## Drosophila melanogaster Alicorn, isoform A (alc)

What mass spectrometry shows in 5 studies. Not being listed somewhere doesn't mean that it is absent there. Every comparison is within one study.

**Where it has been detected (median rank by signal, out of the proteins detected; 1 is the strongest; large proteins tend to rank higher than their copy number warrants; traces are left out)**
larva  #2200 of 5000 (1 study)
head  #2600 of 5800 (2 studies, 2200 to 3000)
prepupa  #3400 of 6900 (1 study)

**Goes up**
P. entomophila infection (6 h) vs uninfected [dissected guts of adult male Drosophila melanogaster]: 1.9-fold (n=5)
P. entomophila infection (16 h) vs uninfected [dissected guts of adult male Drosophila melanogaster]: 2.4-fold (n=5)
P. entomophila infection (16 h) vs uninfected [dissected guts of adult female Drosophila melanogaster]: 2.7-fold (n=5)

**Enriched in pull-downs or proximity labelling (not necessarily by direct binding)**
detour:GFP pull-down vs GFP alone [anti-GFP pull-downs from Drosophila S2 cells vs anti-GFP pull-downs from Drosophila S2 cells expressing GFP]: quantified only in detour:GFP (n=3)